Dolichyl-diphosphooligosaccharide--protein glycosyltransferase subunit 2 (RPN2) in Chlorocebus sabaeus

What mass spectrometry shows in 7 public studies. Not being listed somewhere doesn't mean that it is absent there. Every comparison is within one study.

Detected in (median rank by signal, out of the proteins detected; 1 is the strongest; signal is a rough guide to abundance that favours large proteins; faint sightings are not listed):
* COS-7 cells  #370 of 7900 (1 study)
* Vero E6 cells (Chlorocebus sabaeus with Severe acute respiratory syndrome coronavirus 2)  #400 of 2900 (6 studies, 240 to 1200)
* Vero E6 cells  #900 of 5100 (2 studies, 610 to 1200)